Streptomyces coelicolor SCO1384 FHA domain-containing protein

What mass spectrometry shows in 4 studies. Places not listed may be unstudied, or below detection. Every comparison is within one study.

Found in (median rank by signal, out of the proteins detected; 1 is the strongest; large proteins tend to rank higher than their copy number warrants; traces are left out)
• cultured cells	rank 500 of 1900 (4 studies, 200 to 760)

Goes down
• Streptomyces coelicolor colonies grown on SFM agar | strain 2H1I vs wild type | 1.7-fold (n=3)
• Streptomyces coelicolor colonies grown on SFM agar | strain 9H1A vs wild type | 2-fold (n=3)